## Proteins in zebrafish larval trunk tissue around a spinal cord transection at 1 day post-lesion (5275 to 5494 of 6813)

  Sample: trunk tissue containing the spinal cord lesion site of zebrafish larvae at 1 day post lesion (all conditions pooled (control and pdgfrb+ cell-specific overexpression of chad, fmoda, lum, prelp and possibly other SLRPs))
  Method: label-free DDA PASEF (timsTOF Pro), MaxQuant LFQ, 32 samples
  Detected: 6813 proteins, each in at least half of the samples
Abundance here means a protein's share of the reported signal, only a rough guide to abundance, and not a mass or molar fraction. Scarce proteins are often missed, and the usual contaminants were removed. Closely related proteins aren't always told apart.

rank	gene	description	share (ppm)	detected in
5275	itpka	Kinase	10	32/32
5276	ing4	Inhibitor of growth protein	10	27/32
5277	prrc2a	Proline-rich coiled-coil 2A	10	32/32
5278	rab8b	RAB8B, member RAS oncogene family	10	32/32
5279	med14	Mediator of RNA polymerase II transcription subunit 14	10	32/32
5280	cers5	Ceramide synthase 5	10	32/32
5281	fbxw11b/fbxw11a	F-box and WD repeat domain-containing 11-B	10	32/32
5282	acsm3	Acyl-CoA synthetase medium chain family member 3	10	32/32
5283	E7F9H4	AMPKBI domain-containing protein	10	31/32
5284	slc1a4	Amino acid transporter	10	24/32
5285	ttc7b	Tetratricopeptide repeat domain 7B	10	32/32
5286	commd8	COMM domain-containing 8	10	32/32
5287	herc2	HECT-type E3 ubiquitin transferase	10	30/32
5288	LOC557250	Microtubule-associated tumor suppressor 1b	10	32/32
5289	tnika	TRAF2 and NCK-interacting kinase a	10	16/32
5290	trim109	Tripartite motif-containing 109	10	24/32
5291	abcd3a	ATP-binding cassette, sub-family D (ALD), member 3a	10	32/32
5292	si:ch211-132g1.3		10	32/32
5293	exoc3l2b	Exocyst complex component 3-like 2b	10	32/32
5294	mmaa	Metabolism of cobalamin-associated A	10	28/32
5295	mov10b.1	Putative helicase mov-10-B.1	10	32/32
5296	si:dkey-38p12.3	Si:dkey-38p12.3	10	32/32
5297	epn3a	Epsin 3a	10	16/32
5298	bin1a	Bridging integrator 1a	10	32/32
5299	rbm26	RNA-binding motif protein 26	10	26/32
5300	rab33ba	RAB33B, member RAS oncogene family a	10	31/32
5301	pld3	Phospholipase D family, member 3	10	32/32
5302	gtf2e1	Transcription initiation factor IIE subunit alpha	10	32/32
5303	LOC100330077	RUN and FYVE domain-containing 1	10	24/32
5304	si:ch73-70c5.1	Eps8-like 1b	9.9	32/32
5305	aamp	Angio-associated, migratory cell protein	9.9	31/32
5306	rab31	Uncharacterized protein	9.9	32/32
5307	mob3a	MOB kinase activator 3A	9.9	30/32
5308	vps37a	VPS37A subunit of ESCRT-I	9.9	32/32
5309	arhgef18a	Rho/rac guanine nucleotide exchange factor (GEF) 18a	9.9	31/32
5310	loxl3b	Lysyl oxidase homolog 3B	9.9	32/32
5311	egfra	Receptor protein-tyrosine kinase	9.9	32/32
5312	zgc:153990	Nuclear apoptosis-inducing factor 1	9.9	32/32
5313	myl12.2	Myosin, light chain 12, genome duplicate 2	9.9	21/32
5314	wdr37	WD repeat domain 37	9.9	32/32
5315	zgc:136564	Queuosine salvage protein	9.9	29/32
5316	tigarb	Fructose-2,6-bisphosphatase TIGAR B	9.9	28/32
5317	spc24	Kinetochore protein Spc24	9.9	23/32
5318	pltp	Phospholipid transfer protein	9.9	31/32
5319	eif4g3a	Eukaryotic translation initiation factor 4 gamma, 3a	9.9	32/32
5320	mtss1	MTSS I-BAR domain-containing 1	9.9	30/32
5321	plekha6	Pleckstrin homology domain-containing, family A member 6	9.9	32/32
5322	cthl	Cystathionine gamma-lyase	9.9	29/32
5323	arhgap35	Rho GTPase-activating protein 35b	9.8	31/32
5324	usp8	Ubiquitin-specific peptidase 8	9.8	32/32
5325	sgk2a	Serum/glucocorticoid-regulated kinase 2a	9.8	32/32
5326	gbgt1l4	Globoside alpha-1,3-N-acetylgalactosaminyltransferase 1,-like 4	9.8	16/32
5327	si:ch211-269i23.2	Protein phosphatase 1 regulatory subunit 9A-like B	9.8	23/32
5328	rab34a	RAB34, member RAS oncogene family a	9.8	32/32
5329	nbeal2	Neurobeachin-like protein 2	9.8	31/32
5330	hsd17b7	3-keto-steroid reductase	9.8	32/32
5331	arpc5la	Actin-related protein 2/3 complex subunit 5	9.8	31/32
5332	thbs4a	Thrombospondin 4a	9.8	32/32
5333	synj1	Phosphoinositide 5-phosphatase	9.8	32/32
5334	pam	Peptidylglycine alpha-amidating monooxygenase	9.8	29/32
5335	stk11	Non-specific serine/threonine protein kinase	9.8	32/32
5336	lpcat4	Lysophosphatidylcholine acyltransferase 4	9.8	24/32
5337	khdc4	KH homology domain-containing protein 4	9.8	19/32
5338	pcdh1b	Protocadherin 1b	9.8	26/32
5339	clasp1a	Cytoplasmic linker-associated protein 1a	9.7	29/32
5340	slc8a1b	Sodium/calcium exchanger 1 isoform b	9.7	30/32
5341	ikbkap	Elongator complex protein 1	9.7	32/32
5342	zgc:103586	Cytidine deaminase	9.7	32/32
5343	plbd1	Phospholipase B-like	9.7	24/32
5344	hmgn1b	Non-histone chromosomal protein HMG-like	9.7	31/32
5345	zanl	Zonadhesin,-like	9.7	30/32
5346	agfg1b	ArfGAP with FG repeats 1b	9.7	29/32
5347	si:ch211-107m4.1	Heterogeneous nuclear ribonucleoprotein U-like protein 2	9.7	24/32
5348	cyp2ad3	Cytochrome P450, family 2, subfamily AD, polypeptide 3	9.7	24/32
5349	med22	Mediator of RNA polymerase II transcription subunit 22	9.7	32/32
5350	adcy9	Adenylate cyclase 9	9.7	32/32
5351	vps33b	Vacuolar protein sorting-associated protein 33B	9.7	32/32
5352	ccdc69	Coiled-coil domain-containing protein 69	9.7	29/32
5353	nelfcd	Negative elongation factor complex member C/D	9.7	30/32
5354	cyp27a2	Si:ch211-113j14.1	9.7	29/32
5355	pdcd10b	Programmed cell death protein 10-B	9.6	31/32
5356	nr2c2ap	Nuclear receptor 2C2-associated protein	9.6	32/32
5357	ate1	ATE_C domain-containing protein	9.6	28/32
5358	mlycd	Malonyl-CoA decarboxylase	9.6	32/32
5359	adoa	2-aminoethanethiol (cysteamine) dioxygenase a	9.6	32/32
5360	A0A2R8RIN9	Uncharacterized protein	9.6	26/32
5361	wdr70	WD_REPEATS_REGION domain-containing protein	9.6	32/32
5362	sepp1a	Selenoprotein Pa	9.6	27/32
5363	si:ch211-87h14.3	Required for excision 1-B domain-containing	9.6	31/32
5364	slc4a2a	Anion exchange protein	9.5	32/32
5365	fndc3bb	Fibronectin type III domain-containing 3Bb	9.5	23/32
5366	ipo13	Importin-13	9.5	28/32
5367	LOC101882228	FH2 domain-containing protein	9.5	31/32
5368	ehhadh	Peroxisomal bifunctional enzyme	9.5	24/32
5369	A0A2R8Q5M5	PH_14 domain-containing protein	9.5	32/32
5370	map3k7	Mitogen-activated protein kinase kinase kinase 7	9.5	32/32
5371	pdss1	Prenyl (Decaprenyl) diphosphate synthase, subunit 1	9.5	31/32
5372	dido1	Death inducer-obliterator 1	9.5	24/32
5373	nudt14	Nudix (nucleoside diphosphate-linked moiety X)-type motif 14	9.5	31/32
5374	nelfa	Negative elongation factor complex member A	9.5	32/32
5375	anapc4	Anaphase-promoting complex subunit 4	9.5	32/32
5376	nsa2	Ribosome biogenesis protein NSA2 homolog	9.5	32/32
5377	moxd1	DBH-like monooxygenase protein 1 homolog	9.4	26/32
5378	zgc:136333	Uncharacterized protein isoform X1	9.4	32/32
5379	glula	Glutamine synthetase	9.4	31/32
5380	gtf2f1	Transcription initiation factor IIF subunit alpha	9.4	31/32
5381	mpeg1.2	Macrophage-expressed gene 1 protein	9.4	28/32
5382	dtna	Dystrobrevin	9.4	24/32
5383	zgc:55781	UPF0415 protein C7orf25 homolog	9.4	32/32
5384	soul5	Heme-binding protein soul5	9.4	24/32
5385	golm1	Golgi membrane protein 1	9.4	24/32
5386	yju2	Splicing factor YJU2	9.4	32/32
5387	mob1a	MOB kinase activator 1A	9.4	24/32
5388	ap1m2	AP-1 complex subunit mu-2	9.4	32/32
5389	phykpl	5-phosphohydroxy-L-lysine phospho-lyase	9.4	32/32
5390	flad1	FAD synthase	9.4	28/32
5391	rps6ka4	Ribosomal protein S6 kinase	9.4	32/32
5392	pomp	Proteasome maturation protein	9.4	32/32
5393	wbscr16	RCC1-like	9.4	24/32
5394	spag9a	Sperm-associated antigen 9a	9.4	32/32
5395	dmap1	DNA methyltransferase 1-associated protein 1	9.4	30/32
5396	pold3	DNA polymerase delta subunit 3	9.4	30/32
5397	rnasel3	Ribonuclease-like 3	9.4	30/32
5398	ephb1	Receptor protein-tyrosine kinase	9.3	16/32
5399	zgc:109934	Ferritin	9.3	29/32
5400	dock5	Dedicator of cytokinesis 5	9.3	32/32
5401	chrnd	Acetylcholine receptor delta subunit	9.3	24/32
5402	sigmar1	Sigma non-opioid intracellular receptor 1	9.3	24/32
5403	cpn1	Carboxypeptidase N, polypeptide 1	9.3	31/32
5404	mavs	Mitochondrial antiviral-signaling protein	9.3	32/32
5405	chmp3	Charged multivesicular body protein 3	9.3	24/32
5406	natd1	Protein NATD1	9.3	30/32
5407	hdac4	Histone deacetylase	9.3	32/32
5408	akt3a	Non-specific serine/threonine protein kinase	9.3	16/32
5409	mtmr6	Phosphatidylinositol-3-phosphate phosphatase	9.3	32/32
5410	znf618	Zinc finger protein 618	9.3	24/32
5411	wwox	WW domain-containing oxidoreductase	9.3	31/32
5412	znf207a	Zinc finger protein 207, a	9.3	32/32
5413	pkp1a	Plakophilin 1a	9.3	24/32
5414	LOC561451	RHD domain-containing protein	9.2	24/32
5415	dip2ba	Disco-interacting protein 2 homolog B-A	9.2	32/32
5416	xiap	X-linked inhibitor of apoptosis	9.2	29/32
5417	pigk	GPI-anchor transamidase	9.2	30/32
5418	saal1	Protein saal1	9.2	32/32
5419	mau2	Cohesin loading complex subunit SCC4 homolog	9.2	32/32
5420	desi1b	Desumoylating isopeptidase 1b	9.2	24/32
5421	kyat3.2	Cysteine-S-conjugate beta-lyase 2	9.2	16/32
5422	zgc:173994	Glutathione transferase	9.2	32/32
5423	rca2.1	Regulator of complement activation group 2 gene 1	9.2	16/32
5424	cdh11	Cadherin 11, osteoblast	9.2	32/32
5425	wdr55	WD repeat-containing protein 55	9.2	32/32
5426	cnot11	CCR4-NOT transcription complex subunit 11	9.2	32/32
5427	mcm3ap	Minichromosome maintenance complex component 3-associated protein	9.2	23/32
5428	dnajb6b	DnaJ heat shock protein family (Hsp40) member B6b	9.2	32/32
5429	smfn	Small fragment nuclease	9.2	27/32
5430	atp6v0a2b	V-type proton ATPase subunit a	9.2	31/32
5431	mul1a	Mitochondrial ubiquitin ligase activator of nfkb 1-A	9.1	24/32
5432	angptl1b	Angiopoietin-like 1b	9.1	32/32
5433	itgb7	Integrin beta	9.1	32/32
5434	ap1s2	AP complex subunit sigma	9.1	32/32
5435	taf9	TAF9 RNA polymerase II, TATA box-binding protein (TBP)-associated factor	9.1	31/32
5436	pdzk1	PDZ domain-containing 1	9.1	31/32
5437	galnt12	Polypeptide N-acetylgalactosaminyltransferase	9.1	30/32
5438	dhx38	RNA helicase	9.1	31/32
5439	cox20	Cytochrome c oxidase assembly protein COX20, mitochondrial	9.1	31/32
5440	trim71	E3 ubiquitin-protein ligase TRIM71	9.1	32/32
5441	dtnbp1a	Dysbindin-A	9.1	30/32
5442	polr3b	DNA-directed RNA polymerase subunit beta	9.1	24/32
5443	ints4	Integrator complex subunit 4	9.1	32/32
5444	CABZ01020840.1	Apoptosis facilitator Bcl-2-like protein 14	9.1	16/32
5445	BX664721.5	Si:dkey-46i9.6	9.1	31/32
5446	dnajc5ab	DnaJ (Hsp40) homolog, subfamily C, member 5ab	9.1	24/32
5447	tmem131	Transmembrane protein 131	9.1	16/32
5448	zgc:77739	UPF0462 protein C4orf33 homolog	9.1	23/32
5449	dync1i2b	Dynein, cytoplasmic 1, intermediate chain 2b	9.1	32/32
5450	urah	5-hydroxyisourate hydrolase	9	27/32
5451	tmod1	Tropomodulin 1	9	31/32
5452	trip13	Pachytene checkpoint protein 2 homolog	9	32/32
5453	f3a	Coagulation factor III	9	31/32
5454	si:ch211-103a14.2	AMP deaminase	9	32/32
5455	tsr3	TSR3 ribosome maturation factor	9	31/32
5456	rbks	Ribokinase	9	16/32
5457	exoc6b	Exocyst complex component	9	32/32
5458	hoxb9a/hoxc9a/hoxd10a	Homeobox protein Hox-B9a	9	32/32
5459	nos1apa	Nitric oxide synthase 1 (neuronal) adaptor protein a	9	32/32
5460	lin28a	Protein lin-28 homolog A	9	24/32
5461	txndc9	Thioredoxin domain-containing 9	9	24/32
5462	f8a	Uncharacterized protein isoform X1	9	32/32
5463	ucp1	Mitochondrial brown fat uncoupling protein 1	8.9	24/32
5464	icam3	Si:ch211-74m13.1	8.9	24/32
5465	LOC100536657	Adhesion G protein-coupled receptor E5b, duplicate 3	8.9	29/32
5466	cfap20	Cilia- and flagella-associated protein 20	8.9	32/32
5467	cib1	Calcium and integrin-binding 1 (calmyrin)	8.9	31/32
5468	mllt1b	MLLT1 super elongation complex subunit b	8.9	32/32
5469	si:dkey-261o10.2	DENN/MADD domain-containing 1A	8.9	21/32
5470	fhod1	Formin homology 2 domain-containing 1	8.9	32/32
5471	amacr	Alpha-methylacyl-CoA racemase	8.9	24/32
5472	rtf1	RTF1 homolog, Paf1/RNA polymerase II complex component	8.9	30/32
5473	tgm1	Transglutaminase 1, K polypeptide	8.9	31/32
5474	siae	Sialic acid acetylesterase	8.9	32/32
5475	mst1ra	Receptor protein-tyrosine kinase	8.9	16/32
5476	rab25a	Novel protein similar to vertebrate RAB25, member RAS oncogene family (RAB25)	8.9	32/32
5477	il1b	Interleukin-1 family member A	8.9	24/32
5478	pyroxd1	Pyridine nucleotide-disulfide oxidoreductase domain-containing protein 1	8.9	23/32
5479	ube2c	Ubiquitin-conjugating enzyme E2C	8.9	22/32
5480	serpinf2a	Serpin peptidase inhibitor, clade F (alpha-2 antiplasmin, pigment epithelium-derived factor), member 2a	8.8	22/32
5481	acp6	Acid phosphatase 6, lysophosphatidic	8.8	32/32
5482	pde4cb	Phosphodiesterase	8.8	32/32
5483	si:ch73-142c19.1		8.8	32/32
5484	rhag	Rh-associated glycoprotein	8.8	30/32
5485	zgc:162964		8.8	30/32
5486	abi2b	Abl-interactor 2b	8.8	32/32
5487	ano5b	Anoctamin 5b	8.8	23/32
5488	ep300b	Histone acetyltransferase	8.8	31/32
5489	cyp2aa7	Cytochrome P450, family 2, subfamily AA, polypeptide 7	8.8	26/32
5490	ube2a	Ubiquitin-conjugating enzyme E2A (RAD6 homolog)	8.8	22/32
5491	cbfb	Core binding factor beta subunit isoform 10	8.8	32/32
5492	cdcp1b	CUB domain containing protein 1b	8.7	28/32
5493	mrps2	Mitochondrial ribosomal protein S2	8.7	29/32
5494	hhatlb	Hedgehog acyltransferase-like, b	8.7	24/32